Title: TBRG4 – FAST kinase domain-containing protein 4 in Homo sapiens (entries 1 to 279 of 839)

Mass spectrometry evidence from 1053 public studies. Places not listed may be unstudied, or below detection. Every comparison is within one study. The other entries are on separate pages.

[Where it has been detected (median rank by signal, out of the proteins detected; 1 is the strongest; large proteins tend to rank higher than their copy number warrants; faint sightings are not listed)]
• KYSE-270 cells; #340 of 8300 (1 study)
• Huh7 cells (Homo sapiens with MERS coronavirus); #340 of 6900 (1 study)
• Hep3B2.1-7 cells; #440 of 6600 (1 study)
• SF188 cells; #320 of 2800 (1 study)
• SET-2 cells; #530 of 5900 (1 study)
• KM12L4a cells; #530 of 5600 (1 study)
• N/TERT-1 keratinocytes; #590 of 6900 (1 study)
• KCNR cells; #670 of 8700 (1 study)
• SU.86.86 cells; #680 of 7900 (1 study)
• U1 cells (Homo sapiens with Human immunodeficiency virus 1); #630 of 6400 (1 study)
• GSC456 glioblastoma stem cells; #670 of 7000 (1 study)
• BLM cells; #710 of 7700 (1 study)
• Huh7 cells (Homo sapiens with SARS coronavirus); #660 of 6500 (1 study)
• SKM-1 cells; #640 of 6000 (1 study)
• PLB-985 cells; #660 of 5900 (1 study)
• lung microvascular endothelial cells; #590 of 4600 (1 study)
• OCI-AML5 cells; #670 of 5900 (1 study)
• prostate tumor orthograft (Homo sapiens with Mus musculus); #470 of 3000 (1 study)
• ME-1 cells; #670 of 5800 (1 study)
• OV231 cells; #770 of 7200 (1 study)
• colorectal cancer organoids; #730 of 6300 (2 studies, 550 to 900)
• PL-21 cells; #700 of 5700 (1 study)
• cultured breast cell line; #790 of 6900 (1 study)
• MM6 cells; #740 of 5900 (1 study)
• KG-1 cells; #760 of 6000 (1 study)
• A549 cells (Homo sapiens with Human adenovirus C serotype 5); #730 of 5600 (1 study)
• SK-BR-3 cells; #660 of 4400 (2 studies, 620 to 700)
• IMR-32 cells; #560 of 3200 (1 study)
• SW1463 cells; #930 of 8600 (1 study)
• MAST109 cells; #950 of 8700 (1 study)
• RH36 cells; #680 of 4300 (1 study)
• 293T cells (Homo sapiens with Severe acute respiratory syndrome coronavirus 2); #910 of 7600 (1 study)
• EOL-1 cells; #810 of 5900 (1 study)
• Kasumi-1 cells; #710 of 4500 (3 studies, 630 to 1200)
• CHME3 cells; #660 of 3800 (1 study)
• enteroids; #860 of 6300 (1 study)
• proximal tubular epithelial cells; #870 of 6400 (1 study)
• MKN cells; #520 of 2200 (1 study)
• KG-1a cells; #860 of 6000 (1 study)
• SIG-M5 cells; #860 of 5800 (1 study)
• Mast97 cells; #1000 of 8700 (1 study)
• tumor pericytes; #860 of 5600 (1 study)
• U937 cells; #880 of 5800 (5 studies, 660 to 1000)
• NT2-D1 cells; #800 of 4800 (1 study)
• KM12 cells; #880 of 5500 (2 studies, 520 to 1200)
• NCI-H292 cells; #540 of 2000 (1 study)
• LS180 cells; #1200 of 11000 (1 study)
• NCI-H1975 cells; #890 of 5500 (2 studies, 700 to 1100)
• SK-MEL-147 cells; #1100 of 8000 (1 study)
• SD-1 cells; #920 of 5700 (1 study)
• SCaBER cells; #890 of 5400 (1 study)
• HEL92.1.7 cells; #930 of 5800 (1 study)
• NUGC cells; #580 of 2200 (1 study)
• GP2d cells; #960 of 6200 (1 study)
• A673 cells; #950 of 5900 (2 studies, 600 to 1300)
• SNU-423 cells; #1000 of 6600 (1 study)
• OCI-AML2 cells; #900 of 5200 (2 studies, 780 to 1000)
• cultured cancer cells; #1100 of 8300 (1 study)
• SW480 cells; #1000 of 6700 (8 studies, middle half 880 to 1200)
• giant cell tumor of bone cells; #1100 of 7000 (1 study)
• Mono-Mac-6 cells; #980 of 6000 (1 study)
• cardiac microtissue; #730 of 3300 (1 study)
• HCC827 cells; #860 of 4500 (2 studies, 440 to 1300)
• intestinal epithelial cell monolayers; #960 of 5500 (1 study)
• ML-2 cells; #980 of 5800 (1 study)
• BxPC-3 cells; #750 of 3300 (3 studies, 750 to 1600)
• 1BR3-hTERT cells; #1100 of 7400 (1 study)
• JeKo-1 cells; #960 of 5500 (1 study)
• Calu-3 cells (Homo sapiens with Severe acute respiratory syndrome coronavirus 2); #1100 of 7400 (4 studies, 530 to 2000)
• UT-7 cells; #990 of 5900 (1 study)
• Calu-3 cells; #1100 of 7400 (2 studies, 310 to 1900)
• VM-Cub-1 cells; #640 of 2400 (1 study)
• interventricular septum; #980 of 5400 (1 study)
• LS1034 cells; #1200 of 7900 (1 study)
• PEO1 cells; #1100 of 6300 (1 study)
• KM12C cells; #1100 of 6800 (1 study)
• A549 cells (Homo sapiens with Influenza B virus); #980 of 5300 (1 study)
• IGROV1 cells; #980 of 5200 (1 study)
• TT cells; #1200 of 8100 (1 study)
• MIA PaCa-2 cells; #1100 of 6100 (9 studies, middle half 850 to 1200)
• SNU-C5 cells (Homo sapiens with Escherichia coli); #1300 of 9100 (1 study)
• bladder cancer cell lines; #980 of 4900 (1 study)
• A549-ACE2 cells; #1100 of 5700 (3 studies, 860 to 1300)
• bone marrow stromal stem cells; #860 of 3700 (1 study)
• MCF7 and T47D cells; #1200 of 7400 (1 study)
• KM12SM cells; #1200 of 6700 (1 study)
• MDA-MB-468 cells; #1100 of 5600 (5 studies, 660 to 1100)
• gastric cancer cell lines; #1300 of 7500 (1 study)
• ES-2 cells; #1000 of 4800 (1 study)
• SK-N-BE(2) cells; #1200 of 6600 (2 studies, 960 to 1400)
• HaCaT cells; #1200 of 7100 (4 studies, 1100 to 1600)
• WM239A cells; #1200 of 7200 (1 study)
• OKF6/TERT1 cells; #950 of 4100 (1 study)
• SW620 cells; #1200 of 6500 (5 studies, 760 to 1500)
• BT-20 cells; #1200 of 6000 (2 studies, 410 to 1900)
• OECM-1 cells; #1200 of 6700 (1 study)
• stem cell-derived cerebral organoids; #1100 of 5600 (1 study)
• HCCLM3 cells; #1100 of 5800 (1 study)
• NCI-H23 cells; #1200 of 6100 (2 studies, 890 to 1400)
• ovarian clear cell carcinoma cells; #1200 of 6100 (1 study)
• BE(2)-C cells; #1100 of 5400 (2 studies, 860 to 1400)
• 92-1 cells; #820 of 2900 (1 study)
• A549-ACE2 cells (Homo sapiens with Severe acute respiratory syndrome coronavirus 2); #1100 of 5700 (3 studies, 1100 to 1300)
• NCI-H660 cells; #1500 of 9500 (1 study)
• T47D cells; #990 of 4300 (8 studies, middle half 840 to 1600)
• RKO cells; #1100 of 5600 (8 studies, middle half 980 to 1400)
• SK-MEL-28 cells; #1300 of 7000 (2 studies, 940 to 1600)
• MFM223 and MDA-MB-231 cells; #1300 of 6900 (1 study)
• OMM2.3 cells; #900 of 3300 (1 study)
• HSMM-C3 cells; #1000 of 4100 (1 study)
• UPMM3 cells; #900 of 3200 (1 study)
• MKN45 cells; #780 of 2400 (1 study)
• SK-MEL-2 cells; #1300 of 6600 (1 study)
• K562 cells; #1200 of 5900 (23 studies, middle half 870 to 1400)
• HEK293T cells (Homo sapiens with Severe acute respiratory syndrome coronavirus 2); #1200 of 5200 (1 study)
• ACH-3P cells; #810 of 2600 (1 study)
• liver spheroids; #980 of 3700 (2 studies, 810 to 1100)
• SK-N-BE(2) cells (Homo sapiens with Human alphaherpesvirus 3); #1200 of 5600 (1 study)
• MEL202 R625G-DEG cells; #1400 of 7900 (1 study)
• A549-ACE2 cells (Homo sapiens with Severe acute respiratory syndrome-related coronavirus); #1200 of 5700 (1 study)
• A549 cells (Homo sapiens with Influenza A virus); #1400 of 7100 (4 studies, 1200 to 2000)
• ERα-CALUX cells; #1100 of 4700 (1 study)
• osteosarcoma cells; #1400 of 7100 (1 study)
• SNU-C5 cells; #1500 of 8000 (1 study)
• lymphoma cell lines; #1600 of 9100 (1 study)
• GAMG cells; #1400 of 7000 (2 studies, 1200 to 1600)
• OV81.2 cells; #1400 of 7200 (1 study)
• H460 cells; #1200 of 4800 (2 studies, 1100 to 1300)
• UPMD2 cells; #940 of 3200 (1 study)
• patient-derived tumoroids; #1400 of 6600 (1 study)
• imBMEP-A cells; #1000 of 3500 (1 study)
• SH-SY5Y cells; #1500 of 7500 (13 studies, middle half 1200 to 1600)
• glioma stem cells; #1400 of 7000 (3 studies, 1300 to 1400)
• T-ALL cells; #1500 of 7500 (1 study)
• OE33 cells; #1100 of 4600 (2 studies, 880 to 1400)
• 293T cells; #1200 of 5400 (2 studies, 900 to 1600)
• H4 cells; #1200 of 5100 (1 study)
• iPSC-derived cardiac cells; #1400 of 6800 (1 study)
• kidney tubulointerstitium; #1400 of 6800 (1 study)
• induced pluripotent stem cells; #1400 of 7000 (20 studies, middle half 1100 to 1900)
• NUGC-4 cells; #830 of 2300 (1 study)
• Flp-In T-REx 293 cells; #1600 of 8300 (1 study)
• NALM-6 cells; #1600 of 8100 (1 study)
• NCI-H1568 cells; #1500 of 7200 (1 study)
• AsPC-1 cells; #1100 of 4000 (3 studies, 970 to 1400)
• D283 Med cells; #1700 of 9600 (1 study)
• MOLM-13 cells; #1300 of 5800 (3 studies, 1000 to 2300)
• glioblastoma stem cells; #960 of 2900 (2 studies, 770 to 1200)
• CD4+ CAR-T cells; #1300 of 5100 (1 study)
• MDA-MB-231 cells; #1300 of 4900 (29 studies, middle half 1000 to 1900)
• UPMM2 cells; #980 of 3000 (1 study)
• LUHMES cells; #1200 of 4700 (2 studies, 1200 to 1300)
• cancer cell lines; #1500 of 6900 (2 studies, 500 to 2500)
• MUTZ-3 cells; #1200 of 4200 (1 study)
• CuFi-5 cells; #1100 of 3700 (1 study)
• DAOY cells; #1400 of 5900 (2 studies, 1100 to 1800)
• SCC-25 cells; #1000 of 3300 (1 study)
• A549-hACE2 cells; #1500 of 6700 (1 study)
• HCT116 cells; #1400 of 5400 (32 studies, middle half 1000 to 1600)
• 1321N1 cells; #1900 of 11000 (1 study)
• HepAD38 cells; #1200 of 4400 (1 study)
• Huh7 cells; #1600 of 7300 (10 studies, middle half 890 to 2300)
• SK-MEL-239 cells; #1300 of 4700 (1 study)
• HMy2.C1R cells; #1600 of 7700 (1 study)
• acute myeloid leukemia cells; #1200 of 4300 (1 study)
• Caco-2 cells; #1300 of 5200 (5 studies, 780 to 3000)
• RS4;11 cells; #1400 of 5800 (1 study)
• VL-17A cells; #1500 of 6100 (1 study)
• induced neurons; #1600 of 7600 (3 studies, 1400 to 2800)
• naive pluripotent stem cells; #1200 of 4300 (1 study)
• Expi293F cells; #1100 of 3400 (1 study)
• A549-hACE2 cells (Homo sapiens with Severe acute respiratory syndrome coronavirus 2); #1600 of 6700 (1 study)
• pancreatic cancer cells; #1500 of 6300 (3 studies, 920 to 1800)
• HD-MB03 cells; #1200 of 4300 (2 studies, 1100 to 1400)
• H1975 cells; #1000 of 3000 (1 study)
• kidney tubular epithelial cells; #1800 of 9200 (1 study)
• A2780 cells; #1600 of 7300 (3 studies, 1200 to 2700)
• HaCaT cells (Homo sapiens with Human alphaherpesvirus 1); #1400 of 5800 (1 study)
• MCF-7 cells; #1300 of 4800 (28 studies, middle half 1100 to 1800)
• RMG-1 cells; #970 of 2500 (1 study)
• U2OS cells; #1300 of 4800 (20 studies, middle half 1100 to 1700)
• BT-474 cells; #1500 of 5800 (4 studies, 800 to 2000)
• iPSC-derived dopaminergic neurons; #1800 of 8800 (1 study)
• fibroblasts (Homo sapiens with Human betaherpesvirus 5); #1600 of 6900 (1 study)
• iPSC-derived cardioids; #1300 of 4600 (1 study)
• HT-29 cells; #1600 of 7100 (6 studies, 690 to 2900)
• Huh7 cells (Homo sapiens with Severe acute respiratory syndrome coronavirus 2); #1500 of 5900 (2 studies, 630 to 2400)
• Caco-2 cells (Homo sapiens with Severe acute respiratory syndrome coronavirus 2); #1400 of 5100 (4 studies, 800 to 2200)
• HPAF-II cells; #1200 of 3800 (2 studies, 820 to 1600)
• AC16 cells; #1600 of 6500 (2 studies, 1300 to 1800)
• glioblastoma cells; #1600 of 6400 (5 studies, 870 to 4400)
• A-498 cells; #1400 of 5300 (2 studies, 1300 to 1500)
• HepG2 cells; #1500 of 5800 (21 studies, middle half 1000 to 2000)
• trophoblast stem cells; #1400 of 5200 (2 studies, 1400 to 1500)
• HEK293 Flp-In cells; #1800 of 8400 (1 study)
• valve interstitial cells; #1700 of 7600 (1 study)
• OVCAR-3 cells; #1800 of 8700 (2 studies, 1400 to 2300)
• NLF cells; #1200 of 3600 (1 study)
• embryonic stem cells; #1700 of 7100 (6 studies, 650 to 2400)
• colon organoids; #1500 of 5400 (2 studies, 1100 to 1800)
• A549 cells; #1600 of 6300 (27 studies, middle half 1300 to 1700)
• HEK293 cells; #1500 of 6000 (47 studies, middle half 1200 to 2000)
• RT-112 cells; #1000 of 2600 (1 study)
• A549 cells (Homo sapiens with Severe acute respiratory syndrome coronavirus 2); #1300 of 4100 (4 studies, 840 to 1700)
• SK-HEP-1 cells; #1200 of 3600 (1 study)
• MV4-11 cells; #1600 of 6300 (6 studies, 860 to 2700)
• SCC61 cells; #1200 of 3300 (1 study)
• LNCaP cells; #1600 of 6100 (6 studies, 590 to 2300)
• HPNE cells; #1400 of 4900 (1 study)
• PC-3 cells; #1500 of 5800 (10 studies, middle half 1200 to 2100)
• LS174T cells; #1400 of 4700 (2 studies, 1300 to 1500)
• PSN1 cells; #1900 of 8900 (1 study)
• organotypic epidermis; #1700 of 6700 (1 study)
• RD cells; #1800 of 7700 (2 studies, 980 to 2600)
• dermal microvascular endothelial cells; #1700 of 6700 (2 studies, 1100 to 2300)
• 451Lu cells; #1300 of 4000 (1 study)
• myospheres; #1000 of 2500 (1 study)
• MCF10A cells; #1600 of 6000 (8 studies, middle half 1400 to 1900)
• HAP1 cells; #1700 of 7000 (12 studies, middle half 1200 to 2100)
• occipital artery; #1300 of 4200 (1 study)
• thoracic aorta; #1700 of 6800 (1 study)
• 22Rv1 cells; #1500 of 5600 (6 studies, 810 to 2200)
• CaOV3 cells; #1500 of 5000 (1 study)
• low-grade serous ovarian cancer cells; #1200 of 3400 (1 study)
• N/TERT keratinocytes; #1400 of 4700 (1 study)
• fibroblasts (Homo sapiens with human cytomegalovirus); #1700 of 6600 (1 study)
• MD55A3 cells; #1800 of 7700 (1 study)
• SW1710 cells; #1000 of 2500 (1 study)
• QH cells; #1200 of 3500 (1 study)
• NB4 cells; #1500 of 4900 (2 studies, 730 to 2200)
• U-87 MG cells; #1500 of 5200 (4 studies, 760 to 2100)
• breast tumor; #1600 of 5700 (2 studies, 1500 to 1700)
• H292 cells; #860 of 1700 (1 study)
• JSQ-3 cells; #1200 of 3300 (1 study)
• OVSAHO cells; #1500 of 5000 (1 study)
• T-REx-293 cells; #1800 of 7100 (2 studies, 1700 to 1800)
• osteoblasts; #1800 of 7100 (1 study)
• SW48 cells; #1200 of 3400 (1 study)
• H1299 cells; #1800 of 7300 (3 studies, 1700 to 3300)
• peripheral blood AML blasts; #1600 of 5500 (1 study)
• bone marrow mesenchymal stem cells; #1600 of 5500 (2 studies, 1100 to 2100)
• adipocytes; #1200 of 3000 (1 study)
• OE19 cells; #1200 of 3200 (1 study)
• Ewing sarcoma cells; #1900 of 7300 (1 study)
• iPS cells; #1400 of 3800 (4 studies, 1000 to 1800)
• OCI-AML3 cells; #1400 of 4300 (3 studies, 750 to 1500)
• HEK293T cells; #1600 of 5600 (36 studies, middle half 1400 to 2000)
• Jurkat cells; #1800 of 6500 (15 studies, middle half 1300 to 2300)
• bronchial epithelial cells; #1600 of 5500 (1 study)
• Ramos cells; #1500 of 4500 (5 studies, 1100 to 2200)
• bronchial epithelial cells (Homo sapiens with Severe acute respiratory syndrome-related coronavirus); #1600 of 5400 (1 study)
• peripheral blood leukemia cells; #1700 of 5600 (3 studies, 1600 to 1900)
• OVCAR-8 cells; #1800 of 6300 (2 studies, 1400 to 2200)
• right ventricle myocardium; #1100 of 2600 (1 study)
• amniotic fluid cells; #1200 of 2700 (1 study)
• BT12 cells; #1100 of 2400 (1 study)
• A375 cells; #1700 of 5900 (12 studies, middle half 1300 to 2100)
• A549 cells (Homo sapiens with Simian adenovirus Y25 with Severe acute respiratory syndrome coronavirus 2); #1800 of 6400 (1 study)
• RCC4 cells; #1800 of 6300 (1 study)
• heart left ventricle; #1500 of 4300 (4 studies, 910 to 2100)
• embryoid bodies; #1900 of 7200 (1 study)
• bronchial epithelial cells (Homo sapiens with Severe acute respiratory syndrome coronavirus 2); #1600 of 5400 (1 study)
• LM3 cells; #1600 of 5300 (1 study)
• Huh1 cells; #1700 of 5900 (2 studies, 1300 to 2200)
• NCI-H2030 cells; #1700 of 5600 (2 studies, 1400 to 2000)
• HFFF-TERT fibroblasts (Homo sapiens with Human betaherpesvirus 5); #1900 of 7000 (2 studies, 1500 to 2300)
• iPSC-derived myoblasts; #1700 of 5700 (1 study)
• MEG-01 cells; #1900 of 7300 (2 studies, 1300 to 2600)
• transplanted colon organoids; #1600 of 4700 (1 study)
• Caki-2 cells; #1300 of 3300 (1 study)
• T24 cells; #1800 of 6400 (2 studies, 1100 to 2600)
• pluripotent stem cells; #1700 of 5600 (1 study)
• H4 neuroglioma cells; #1400 of 3500 (1 study)
• MelJuSo cells; #1600 of 5000 (2 studies, 1600 to 1700)
• BT-549 cells; #1800 of 5900 (4 studies, 580 to 2100)
• trophectoderm-like cells; #2100 of 8600 (1 study)
• SeAx cells; #1400 of 3500 (1 study)
• HEL cells; #1700 of 5500 (1 study)
• granulosa cells; #1500 of 4000 (2 studies, 1300 to 1600)